Drosophila melanogaster RpS30 – Ribosomal protein S30, isoform A

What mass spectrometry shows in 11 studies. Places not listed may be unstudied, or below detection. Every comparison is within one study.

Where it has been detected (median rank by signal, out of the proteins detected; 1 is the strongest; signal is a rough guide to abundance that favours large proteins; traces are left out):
- testis | rank 400 of 5700 (1 study)
- S2R+ cells | rank 430 of 4200 (1 study)
- head | rank 810 of 5300 (3 studies, 400 to 2300)
- male accessory gland | rank 430 of 1500 (1 study)
- S2 cells | rank 460 of 1400 (1 study)
- S2 cells (Drosophila melanogaster with Cricket paralysis virus) | rank 480 of 1400 (1 study)
- prepupa | rank 1500 of 6900 (1 study)

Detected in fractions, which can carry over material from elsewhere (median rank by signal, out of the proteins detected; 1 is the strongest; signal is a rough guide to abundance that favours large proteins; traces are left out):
- S2 cells, lipid droplets | rank 200 of 4100 (1 study)
- Kc167 cells, nucleus | rank 480 of 3600 (1 study)

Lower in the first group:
- P. entomophila infection (16 h) vs uninfected, in dissected guts of adult female Drosophila melanogaster: 1.5x (n=5)
- Lsp2 knockdown vs control, in Drosophila melanogaster prepupae: 1.8x (n=6)